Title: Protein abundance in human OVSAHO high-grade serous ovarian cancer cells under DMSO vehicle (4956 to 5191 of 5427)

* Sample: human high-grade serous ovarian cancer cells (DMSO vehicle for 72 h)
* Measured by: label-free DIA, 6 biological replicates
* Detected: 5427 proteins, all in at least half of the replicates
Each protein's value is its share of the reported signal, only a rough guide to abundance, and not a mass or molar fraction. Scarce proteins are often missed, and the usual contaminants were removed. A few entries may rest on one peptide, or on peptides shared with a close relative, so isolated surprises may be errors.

{"Rank": 4956, "Symbol": "PALM2AKAP2", "Abundance (ppm)": 5.8, "Detected in": "5/6"}
{"Rank": 4957, "Symbol": "CORO7", "Abundance (ppm)": 5.8, "Detected in": "3/6"}
{"Rank": 4958, "Symbol": "TNFRSF10B", "Abundance (ppm)": 5.8, "Detected in": "4/6"}
{"Rank": 4959, "Symbol": "FAM168A", "Abundance (ppm)": 5.8, "Detected in": "3/6"}
{"Rank": 4960, "Symbol": "SLC30A7", "Abundance (ppm)": 5.8, "Detected in": "3/6"}
{"Rank": 4961, "Symbol": "OTULINL", "Abundance (ppm)": 5.8, "Detected in": "3/6"}
{"Rank": 4962, "Symbol": "TAF6", "Abundance (ppm)": 5.8, "Detected in": "6/6"}
{"Rank": 4963, "Symbol": "PTPRF", "Abundance (ppm)": 5.7, "Detected in": "6/6"}
{"Rank": 4964, "Symbol": "FUT11", "Abundance (ppm)": 5.7, "Detected in": "6/6"}
{"Rank": 4965, "Symbol": "ABCB10", "Abundance (ppm)": 5.7, "Detected in": "4/6"}
{"Rank": 4966, "Symbol": "PACS2", "Abundance (ppm)": 5.7, "Detected in": "5/6"}
{"Rank": 4967, "Symbol": "SHROOM2", "Abundance (ppm)": 5.7, "Detected in": "4/6"}
{"Rank": 4968, "Symbol": "MT-ATP6", "Abundance (ppm)": 5.7, "Detected in": "3/6"}
{"Rank": 4969, "Symbol": "TRAPPC5", "Abundance (ppm)": 5.7, "Detected in": "5/6"}
{"Rank": 4970, "Symbol": "TRMT5", "Abundance (ppm)": 5.6, "Detected in": "6/6"}
{"Rank": 4971, "Symbol": "GPATCH11", "Abundance (ppm)": 5.6, "Detected in": "4/6"}
{"Rank": 4972, "Symbol": "SH2B1", "Abundance (ppm)": 5.6, "Detected in": "4/6"}
{"Rank": 4973, "Symbol": "MDN1", "Abundance (ppm)": 5.6, "Detected in": "5/6"}
{"Rank": 4974, "Symbol": "FANCI", "Abundance (ppm)": 5.6, "Detected in": "5/6"}
{"Rank": 4975, "Symbol": "LPCAT4", "Abundance (ppm)": 5.6, "Detected in": "3/6"}
{"Rank": 4976, "Symbol": "COMMD2", "Abundance (ppm)": 5.6, "Detected in": "3/6"}
{"Rank": 4977, "Symbol": "POGK", "Abundance (ppm)": 5.6, "Detected in": "6/6"}
{"Rank": 4978, "Symbol": "RRAGB/RRAGA", "Abundance (ppm)": 5.6, "Detected in": "3/6"}
{"Rank": 4979, "Symbol": "LAMTOR2", "Abundance (ppm)": 5.6, "Detected in": "3/6"}
{"Rank": 4980, "Symbol": "PARP10", "Abundance (ppm)": 5.6, "Detected in": "3/6"}
{"Rank": 4981, "Symbol": "INTS11", "Abundance (ppm)": 5.6, "Detected in": "3/6"}
{"Rank": 4982, "Symbol": "PIP5K1A", "Abundance (ppm)": 5.5, "Detected in": "6/6"}
{"Rank": 4983, "Symbol": "SIRT3", "Abundance (ppm)": 5.5, "Detected in": "3/6"}
{"Rank": 4984, "Symbol": "TARBP2", "Abundance (ppm)": 5.5, "Detected in": "6/6"}
{"Rank": 4985, "Symbol": "USP1", "Abundance (ppm)": 5.5, "Detected in": "6/6"}
{"Rank": 4986, "Symbol": "MRTFB", "Abundance (ppm)": 5.5, "Detected in": "3/6"}
{"Rank": 4987, "Symbol": "CAPN7", "Abundance (ppm)": 5.5, "Detected in": "4/6"}
{"Rank": 4988, "Symbol": "XPR1", "Abundance (ppm)": 5.5, "Detected in": "3/6"}
{"Rank": 4989, "Symbol": "HAUS3", "Abundance (ppm)": 5.5, "Detected in": "6/6"}
{"Rank": 4990, "Symbol": "HTT", "Abundance (ppm)": 5.5, "Detected in": "6/6"}
{"Rank": 4991, "Symbol": "LRP8", "Abundance (ppm)": 5.5, "Detected in": "3/6"}
{"Rank": 4992, "Symbol": "MLST8", "Abundance (ppm)": 5.5, "Detected in": "3/6"}
{"Rank": 4993, "Symbol": "MPP7", "Abundance (ppm)": 5.5, "Detected in": "4/6"}
{"Rank": 4994, "Symbol": "IFT172", "Abundance (ppm)": 5.4, "Detected in": "6/6"}
{"Rank": 4995, "Symbol": "MIB1", "Abundance (ppm)": 5.4, "Detected in": "6/6"}
{"Rank": 4996, "Symbol": "DDX49", "Abundance (ppm)": 5.4, "Detected in": "4/6"}
{"Rank": 4997, "Symbol": "CORO2A", "Abundance (ppm)": 5.4, "Detected in": "4/6"}
{"Rank": 4998, "Symbol": "TMEM237", "Abundance (ppm)": 5.4, "Detected in": "3/6"}
{"Rank": 4999, "Symbol": "FBXO44", "Abundance (ppm)": 5.4, "Detected in": "3/6"}
{"Rank": 5000, "Symbol": "OGFOD3", "Abundance (ppm)": 5.4, "Detected in": "3/6"}
{"Rank": 5001, "Symbol": "NFYC", "Abundance (ppm)": 5.4, "Detected in": "3/6"}
{"Rank": 5002, "Symbol": "TWNK", "Abundance (ppm)": 5.4, "Detected in": "6/6"}
{"Rank": 5003, "Symbol": "ATP5MJ", "Abundance (ppm)": 5.4, "Detected in": "4/6"}
{"Rank": 5004, "Symbol": "C1orf50", "Abundance (ppm)": 5.4, "Detected in": "5/6"}
{"Rank": 5005, "Symbol": "OGN", "Abundance (ppm)": 5.4, "Detected in": "3/6"}
{"Rank": 5006, "Symbol": "GK", "Abundance (ppm)": 5.3, "Detected in": "3/6"}
{"Rank": 5007, "Symbol": "VMA12", "Abundance (ppm)": 5.3, "Detected in": "3/6"}
{"Rank": 5008, "Symbol": "BICD1", "Abundance (ppm)": 5.3, "Detected in": "5/6"}
{"Rank": 5009, "Symbol": "CCN1", "Abundance (ppm)": 5.2, "Detected in": "3/6"}
{"Rank": 5010, "Symbol": "TMEM132C", "Abundance (ppm)": 5.2, "Detected in": "4/6"}
{"Rank": 5011, "Symbol": "FUT8", "Abundance (ppm)": 5.2, "Detected in": "3/6"}
{"Rank": 5012, "Symbol": "TSC22D2", "Abundance (ppm)": 5.2, "Detected in": "5/6"}
{"Rank": 5013, "Symbol": "H1-0", "Abundance (ppm)": 5.2, "Detected in": "6/6"}
{"Rank": 5014, "Symbol": "WASF1", "Abundance (ppm)": 5.2, "Detected in": "3/6"}
{"Rank": 5015, "Symbol": "PRKACB", "Abundance (ppm)": 5.2, "Detected in": "4/6"}
{"Rank": 5016, "Symbol": "ERCC3", "Abundance (ppm)": 5.2, "Detected in": "4/6"}
{"Rank": 5017, "Symbol": "NEGR1", "Abundance (ppm)": 5.2, "Detected in": "3/6"}
{"Rank": 5018, "Symbol": "TNRC6C", "Abundance (ppm)": 5.2, "Detected in": "4/6"}
{"Rank": 5019, "Symbol": "PPP6C", "Abundance (ppm)": 5.1, "Detected in": "3/6"}
{"Rank": 5020, "Symbol": "RBM38", "Abundance (ppm)": 5.1, "Detected in": "6/6"}
{"Rank": 5021, "Symbol": "CALCOCO1", "Abundance (ppm)": 5.1, "Detected in": "5/6"}
{"Rank": 5022, "Symbol": "CUL7", "Abundance (ppm)": 5.1, "Detected in": "6/6"}
{"Rank": 5023, "Symbol": "WIPI1", "Abundance (ppm)": 5.1, "Detected in": "3/6"}
{"Rank": 5024, "Symbol": "CENPQ", "Abundance (ppm)": 5.1, "Detected in": "3/6"}
{"Rank": 5025, "Symbol": "YIF1A", "Abundance (ppm)": 5.1, "Detected in": "3/6"}
{"Rank": 5026, "Symbol": "PJA1", "Abundance (ppm)": 5.1, "Detected in": "6/6"}
{"Rank": 5027, "Symbol": "LTBP1", "Abundance (ppm)": 5.1, "Detected in": "5/6"}
{"Rank": 5028, "Symbol": "TIMM29", "Abundance (ppm)": 5.1, "Detected in": "3/6"}
{"Rank": 5029, "Symbol": "MAGEA1", "Abundance (ppm)": 5.1, "Detected in": "6/6"}
{"Rank": 5030, "Symbol": "WDR6", "Abundance (ppm)": 5.1, "Detected in": "3/6"}
{"Rank": 5031, "Symbol": "TMEM231", "Abundance (ppm)": 5.1, "Detected in": "3/6"}
{"Rank": 5032, "Symbol": "LRMDA", "Abundance (ppm)": 5.1, "Detected in": "4/6"}
{"Rank": 5033, "Symbol": "TRIM41", "Abundance (ppm)": 5.1, "Detected in": "5/6"}
{"Rank": 5034, "Symbol": "SCAND1", "Abundance (ppm)": 5.1, "Detected in": "3/6"}
{"Rank": 5035, "Symbol": "TEX2", "Abundance (ppm)": 5, "Detected in": "6/6"}
{"Rank": 5036, "Symbol": "DCP1A", "Abundance (ppm)": 5, "Detected in": "6/6"}
{"Rank": 5037, "Symbol": "KCTD14", "Abundance (ppm)": 5, "Detected in": "3/6"}
{"Rank": 5038, "Symbol": "BNIP3L", "Abundance (ppm)": 5, "Detected in": "3/6"}
{"Rank": 5039, "Symbol": "MED8", "Abundance (ppm)": 5, "Detected in": "5/6"}
{"Rank": 5040, "Symbol": "NADSYN1", "Abundance (ppm)": 5, "Detected in": "3/6"}
{"Rank": 5041, "Symbol": "RNGTT", "Abundance (ppm)": 5, "Detected in": "4/6"}
{"Rank": 5042, "Symbol": "RAB20", "Abundance (ppm)": 5, "Detected in": "3/6"}
{"Rank": 5043, "Symbol": "UBL7", "Abundance (ppm)": 5, "Detected in": "3/6"}
{"Rank": 5044, "Symbol": "TPRG1L", "Abundance (ppm)": 5, "Detected in": "3/6"}
{"Rank": 5045, "Symbol": "DCAF1", "Abundance (ppm)": 5, "Detected in": "6/6"}
{"Rank": 5046, "Symbol": "STEEP1", "Abundance (ppm)": 4.9, "Detected in": "4/6"}
{"Rank": 5047, "Symbol": "DPY19L1", "Abundance (ppm)": 4.9, "Detected in": "3/6"}
{"Rank": 5048, "Symbol": "GPC1", "Abundance (ppm)": 4.9, "Detected in": "5/6"}
{"Rank": 5049, "Symbol": "MPV17L2", "Abundance (ppm)": 4.9, "Detected in": "3/6"}
{"Rank": 5050, "Symbol": "ZFYVE9", "Abundance (ppm)": 4.9, "Detected in": "4/6"}
{"Rank": 5051, "Symbol": "UHRF2", "Abundance (ppm)": 4.9, "Detected in": "4/6"}
{"Rank": 5052, "Symbol": "PALB2", "Abundance (ppm)": 4.9, "Detected in": "3/6"}
{"Rank": 5053, "Symbol": "TONSL", "Abundance (ppm)": 4.9, "Detected in": "5/6"}
{"Rank": 5054, "Symbol": "SSBP4", "Abundance (ppm)": 4.9, "Detected in": "3/6"}
{"Rank": 5055, "Symbol": "CLYBL", "Abundance (ppm)": 4.9, "Detected in": "3/6"}
{"Rank": 5056, "Symbol": "IRF6", "Abundance (ppm)": 4.9, "Detected in": "3/6"}
{"Rank": 5057, "Symbol": "CACTIN", "Abundance (ppm)": 4.9, "Detected in": "3/6"}
{"Rank": 5058, "Symbol": "PUM2", "Abundance (ppm)": 4.9, "Detected in": "3/6"}
{"Rank": 5059, "Symbol": "OAS3", "Abundance (ppm)": 4.9, "Detected in": "6/6"}
{"Rank": 5060, "Symbol": "NDUFA11", "Abundance (ppm)": 4.8, "Detected in": "3/6"}
{"Rank": 5061, "Symbol": "C6orf89", "Abundance (ppm)": 4.8, "Detected in": "4/6"}
{"Rank": 5062, "Symbol": "CALB1", "Abundance (ppm)": 4.8, "Detected in": "3/6"}
{"Rank": 5063, "Symbol": "PTGR2", "Abundance (ppm)": 4.8, "Detected in": "3/6"}
{"Rank": 5064, "Symbol": "H1-6", "Abundance (ppm)": 4.8, "Detected in": "3/6"}
{"Rank": 5065, "Symbol": "AGO2", "Abundance (ppm)": 4.8, "Detected in": "3/6"}
{"Rank": 5066, "Symbol": "ADGRG1", "Abundance (ppm)": 4.8, "Detected in": "6/6"}
{"Rank": 5067, "Symbol": "H7C417", "Abundance (ppm)": 4.8, "Detected in": "3/6"}
{"Rank": 5068, "Symbol": "CRYAB", "Abundance (ppm)": 4.8, "Detected in": "5/6"}
{"Rank": 5069, "Symbol": "MED11", "Abundance (ppm)": 4.8, "Detected in": "6/6"}
{"Rank": 5070, "Symbol": "CTSF", "Abundance (ppm)": 4.7, "Detected in": "3/6"}
{"Rank": 5071, "Symbol": "PEDS1", "Abundance (ppm)": 4.7, "Detected in": "4/6"}
{"Rank": 5072, "Symbol": "TBP/TBPL2", "Abundance (ppm)": 4.7, "Detected in": "3/6"}
{"Rank": 5073, "Symbol": "FSTL1", "Abundance (ppm)": 4.7, "Detected in": "5/6"}
{"Rank": 5074, "Symbol": "GZF1", "Abundance (ppm)": 4.7, "Detected in": "3/6"}
{"Rank": 5075, "Symbol": "NSD1", "Abundance (ppm)": 4.7, "Detected in": "3/6"}
{"Rank": 5076, "Symbol": "SNX15", "Abundance (ppm)": 4.7, "Detected in": "3/6"}
{"Rank": 5077, "Symbol": "RAB27A", "Abundance (ppm)": 4.7, "Detected in": "3/6"}
{"Rank": 5078, "Symbol": "SPAST", "Abundance (ppm)": 4.7, "Detected in": "3/6"}
{"Rank": 5079, "Symbol": "DVL3", "Abundance (ppm)": 4.7, "Detected in": "3/6"}
{"Rank": 5080, "Symbol": "PDSS1", "Abundance (ppm)": 4.7, "Detected in": "3/6"}
{"Rank": 5081, "Symbol": "APLF", "Abundance (ppm)": 4.7, "Detected in": "5/6"}
{"Rank": 5082, "Symbol": "YIF1B", "Abundance (ppm)": 4.7, "Detected in": "3/6"}
{"Rank": 5083, "Symbol": "SMG7", "Abundance (ppm)": 4.7, "Detected in": "4/6"}
{"Rank": 5084, "Symbol": "FBXO45", "Abundance (ppm)": 4.6, "Detected in": "3/6"}
{"Rank": 5085, "Symbol": "NSD2", "Abundance (ppm)": 4.6, "Detected in": "6/6"}
{"Rank": 5086, "Symbol": "HEG1", "Abundance (ppm)": 4.6, "Detected in": "4/6"}
{"Rank": 5087, "Symbol": "COL5A1", "Abundance (ppm)": 4.6, "Detected in": "4/6"}
{"Rank": 5088, "Symbol": "RETSAT", "Abundance (ppm)": 4.6, "Detected in": "3/6"}
{"Rank": 5089, "Symbol": "KYAT1", "Abundance (ppm)": 4.5, "Detected in": "3/6"}
{"Rank": 5090, "Symbol": "PRKD2", "Abundance (ppm)": 4.5, "Detected in": "3/6"}
{"Rank": 5091, "Symbol": "PXK", "Abundance (ppm)": 4.5, "Detected in": "5/6"}
{"Rank": 5092, "Symbol": "HIF1AN", "Abundance (ppm)": 4.5, "Detected in": "3/6"}
{"Rank": 5093, "Symbol": "RCC1L", "Abundance (ppm)": 4.5, "Detected in": "3/6"}
{"Rank": 5094, "Symbol": "PDZD11", "Abundance (ppm)": 4.5, "Detected in": "4/6"}
{"Rank": 5095, "Symbol": "NOTCH3", "Abundance (ppm)": 4.5, "Detected in": "3/6"}
{"Rank": 5096, "Symbol": "VEZF1", "Abundance (ppm)": 4.5, "Detected in": "5/6"}
{"Rank": 5097, "Symbol": "CCPG1", "Abundance (ppm)": 4.5, "Detected in": "5/6"}
{"Rank": 5098, "Symbol": "HEMK2", "Abundance (ppm)": 4.5, "Detected in": "5/6"}
{"Rank": 5099, "Symbol": "MCM3AP", "Abundance (ppm)": 4.5, "Detected in": "3/6"}
{"Rank": 5100, "Symbol": "RAD1", "Abundance (ppm)": 4.5, "Detected in": "3/6"}
{"Rank": 5101, "Symbol": "MASTL", "Abundance (ppm)": 4.5, "Detected in": "5/6"}
{"Rank": 5102, "Symbol": "SIAE", "Abundance (ppm)": 4.5, "Detected in": "3/6"}
{"Rank": 5103, "Symbol": "NCAPG2", "Abundance (ppm)": 4.5, "Detected in": "3/6"}
{"Rank": 5104, "Symbol": "ZFP92", "Abundance (ppm)": 4.5, "Detected in": "5/6"}
{"Rank": 5105, "Symbol": "PTGR3", "Abundance (ppm)": 4.5, "Detected in": "3/6"}
{"Rank": 5106, "Symbol": "PCDH1", "Abundance (ppm)": 4.5, "Detected in": "3/6"}
{"Rank": 5107, "Symbol": "NAA35", "Abundance (ppm)": 4.5, "Detected in": "4/6"}
{"Rank": 5108, "Symbol": "FHIT", "Abundance (ppm)": 4.4, "Detected in": "6/6"}
{"Rank": 5109, "Symbol": "ZHX1", "Abundance (ppm)": 4.4, "Detected in": "4/6"}
{"Rank": 5110, "Symbol": "SCPEP1", "Abundance (ppm)": 4.4, "Detected in": "3/6"}
{"Rank": 5111, "Symbol": "TSPAN14", "Abundance (ppm)": 4.4, "Detected in": "5/6"}
{"Rank": 5112, "Symbol": "LCMT1", "Abundance (ppm)": 4.4, "Detected in": "3/6"}
{"Rank": 5113, "Symbol": "CNNM3", "Abundance (ppm)": 4.4, "Detected in": "4/6"}
{"Rank": 5114, "Symbol": "NSMCE2", "Abundance (ppm)": 4.4, "Detected in": "6/6"}
{"Rank": 5115, "Symbol": "TELO2", "Abundance (ppm)": 4.4, "Detected in": "6/6"}
{"Rank": 5116, "Symbol": "ADGRL1", "Abundance (ppm)": 4.4, "Detected in": "3/6"}
{"Rank": 5117, "Symbol": "CHUK", "Abundance (ppm)": 4.4, "Detected in": "4/6"}
{"Rank": 5118, "Symbol": "RAB23", "Abundance (ppm)": 4.4, "Detected in": "3/6"}
{"Rank": 5119, "Symbol": "ZEB1", "Abundance (ppm)": 4.4, "Detected in": "6/6"}
{"Rank": 5120, "Symbol": "MMAA", "Abundance (ppm)": 4.4, "Detected in": "3/6"}
{"Rank": 5121, "Symbol": "CANT1", "Abundance (ppm)": 4.4, "Detected in": "3/6"}
{"Rank": 5122, "Symbol": "FOCAD", "Abundance (ppm)": 4.4, "Detected in": "3/6"}
{"Rank": 5123, "Symbol": "LRRC14", "Abundance (ppm)": 4.3, "Detected in": "3/6"}
{"Rank": 5124, "Symbol": "LPIN1", "Abundance (ppm)": 4.3, "Detected in": "4/6"}
{"Rank": 5125, "Symbol": "C19orf12", "Abundance (ppm)": 4.3, "Detected in": "3/6"}
{"Rank": 5126, "Symbol": "RAB11FIP4", "Abundance (ppm)": 4.3, "Detected in": "4/6"}
{"Rank": 5127, "Symbol": "MED12", "Abundance (ppm)": 4.3, "Detected in": "6/6"}
{"Rank": 5128, "Symbol": "DHRS7", "Abundance (ppm)": 4.3, "Detected in": "4/6"}
{"Rank": 5129, "Symbol": "SS18L2", "Abundance (ppm)": 4.3, "Detected in": "3/6"}
{"Rank": 5130, "Symbol": "JMJD1C", "Abundance (ppm)": 4.3, "Detected in": "4/6"}
{"Rank": 5131, "Symbol": "OXR1", "Abundance (ppm)": 4.3, "Detected in": "4/6"}
{"Rank": 5132, "Symbol": "CP", "Abundance (ppm)": 4.3, "Detected in": "6/6"}
{"Rank": 5133, "Symbol": "UBE2G2", "Abundance (ppm)": 4.3, "Detected in": "3/6"}
{"Rank": 5134, "Symbol": "RAPGEF3", "Abundance (ppm)": 4.3, "Detected in": "3/6"}
{"Rank": 5135, "Symbol": "ESRRA", "Abundance (ppm)": 4.3, "Detected in": "5/6"}
{"Rank": 5136, "Symbol": "CNOT7", "Abundance (ppm)": 4.3, "Detected in": "3/6"}
{"Rank": 5137, "Symbol": "FAM114A2", "Abundance (ppm)": 4.3, "Detected in": "5/6"}
{"Rank": 5138, "Symbol": "KDM5B", "Abundance (ppm)": 4.3, "Detected in": "6/6"}
{"Rank": 5139, "Symbol": "SLC9A6", "Abundance (ppm)": 4.3, "Detected in": "4/6"}
{"Rank": 5140, "Symbol": "CTH", "Abundance (ppm)": 4.2, "Detected in": "3/6"}
{"Rank": 5141, "Symbol": "GIGYF1", "Abundance (ppm)": 4.2, "Detected in": "3/6"}
{"Rank": 5142, "Symbol": "INTS4", "Abundance (ppm)": 4.2, "Detected in": "5/6"}
{"Rank": 5143, "Symbol": "CYP20A1", "Abundance (ppm)": 4.2, "Detected in": "3/6"}
{"Rank": 5144, "Symbol": "URB2", "Abundance (ppm)": 4.2, "Detected in": "3/6"}
{"Rank": 5145, "Symbol": "APTX", "Abundance (ppm)": 4.2, "Detected in": "3/6"}
{"Rank": 5146, "Symbol": "RLIG1", "Abundance (ppm)": 4.2, "Detected in": "5/6"}
{"Rank": 5147, "Symbol": "TRIT1", "Abundance (ppm)": 4.1, "Detected in": "4/6"}
{"Rank": 5148, "Symbol": "ATM", "Abundance (ppm)": 4.1, "Detected in": "6/6"}
{"Rank": 5149, "Symbol": "CHD6", "Abundance (ppm)": 4.1, "Detected in": "4/6"}
{"Rank": 5150, "Symbol": "BLTP3B", "Abundance (ppm)": 4.1, "Detected in": "5/6"}
{"Rank": 5151, "Symbol": "CALCOCO2", "Abundance (ppm)": 4.1, "Detected in": "6/6"}
{"Rank": 5152, "Symbol": "TRMU", "Abundance (ppm)": 4.1, "Detected in": "4/6"}
{"Rank": 5153, "Symbol": "RICTOR", "Abundance (ppm)": 4.1, "Detected in": "3/6"}
{"Rank": 5154, "Symbol": "SMARCD3", "Abundance (ppm)": 4.1, "Detected in": "6/6"}
{"Rank": 5155, "Symbol": "POSTN", "Abundance (ppm)": 4.1, "Detected in": "3/6"}
{"Rank": 5156, "Symbol": "LMBRD2", "Abundance (ppm)": 4.1, "Detected in": "3/6"}
{"Rank": 5157, "Symbol": "SHPK", "Abundance (ppm)": 4.1, "Detected in": "3/6"}
{"Rank": 5158, "Symbol": "MAFF", "Abundance (ppm)": 4.1, "Detected in": "3/6"}
{"Rank": 5159, "Symbol": "FPGT", "Abundance (ppm)": 4.1, "Detected in": "3/6"}
{"Rank": 5160, "Symbol": "COMMD3-BMI1", "Abundance (ppm)": 4.1, "Detected in": "5/6"}
{"Rank": 5161, "Symbol": "WBP2", "Abundance (ppm)": 4.1, "Detected in": "3/6"}
{"Rank": 5162, "Symbol": "CBR4", "Abundance (ppm)": 4.1, "Detected in": "3/6"}
{"Rank": 5163, "Symbol": "CYSTM1", "Abundance (ppm)": 4, "Detected in": "3/6"}
{"Rank": 5164, "Symbol": "ZNF146", "Abundance (ppm)": 4, "Detected in": "6/6"}
{"Rank": 5165, "Symbol": "NEO1", "Abundance (ppm)": 4, "Detected in": "3/6"}
{"Rank": 5166, "Symbol": "RASA2", "Abundance (ppm)": 4, "Detected in": "4/6"}
{"Rank": 5167, "Symbol": "ADPGK", "Abundance (ppm)": 4, "Detected in": "4/6"}
{"Rank": 5168, "Symbol": "EMC9", "Abundance (ppm)": 4, "Detected in": "4/6"}
{"Rank": 5169, "Symbol": "TRAPPC9", "Abundance (ppm)": 4, "Detected in": "3/6"}
{"Rank": 5170, "Symbol": "CBX2", "Abundance (ppm)": 4, "Detected in": "3/6"}
{"Rank": 5171, "Symbol": "GCAT", "Abundance (ppm)": 3.9, "Detected in": "3/6"}
{"Rank": 5172, "Symbol": "ID1", "Abundance (ppm)": 3.9, "Detected in": "5/6"}
{"Rank": 5173, "Symbol": "ERO1B", "Abundance (ppm)": 3.9, "Detected in": "4/6"}
{"Rank": 5174, "Symbol": "SNX8", "Abundance (ppm)": 3.9, "Detected in": "3/6"}
{"Rank": 5175, "Symbol": "TMEM87B", "Abundance (ppm)": 3.9, "Detected in": "4/6"}
{"Rank": 5176, "Symbol": "MED25", "Abundance (ppm)": 3.9, "Detected in": "5/6"}
{"Rank": 5177, "Symbol": "CA5B", "Abundance (ppm)": 3.9, "Detected in": "3/6"}
{"Rank": 5178, "Symbol": "PDK2", "Abundance (ppm)": 3.9, "Detected in": "3/6"}
{"Rank": 5179, "Symbol": "ZC3H7B", "Abundance (ppm)": 3.8, "Detected in": "4/6"}
{"Rank": 5180, "Symbol": "PNMA8A", "Abundance (ppm)": 3.8, "Detected in": "4/6"}
{"Rank": 5181, "Symbol": "TMEM161A", "Abundance (ppm)": 3.8, "Detected in": "3/6"}
{"Rank": 5182, "Symbol": "CASP8", "Abundance (ppm)": 3.8, "Detected in": "6/6"}
{"Rank": 5183, "Symbol": "PHF8", "Abundance (ppm)": 3.8, "Detected in": "4/6"}
{"Rank": 5184, "Symbol": "DAPK3", "Abundance (ppm)": 3.8, "Detected in": "3/6"}
{"Rank": 5185, "Symbol": "RMC1", "Abundance (ppm)": 3.8, "Detected in": "4/6"}
{"Rank": 5186, "Symbol": "STK3", "Abundance (ppm)": 3.8, "Detected in": "3/6"}
{"Rank": 5187, "Symbol": "IFRD2", "Abundance (ppm)": 3.8, "Detected in": "3/6"}
{"Rank": 5188, "Symbol": "CRYZL1", "Abundance (ppm)": 3.8, "Detected in": "3/6"}
{"Rank": 5189, "Symbol": "PINX1", "Abundance (ppm)": 3.8, "Detected in": "4/6"}
{"Rank": 5190, "Symbol": "GNE", "Abundance (ppm)": 3.8, "Detected in": "3/6"}
{"Rank": 5191, "Symbol": "DNAAF2", "Abundance (ppm)": 3.8, "Detected in": "6/6"}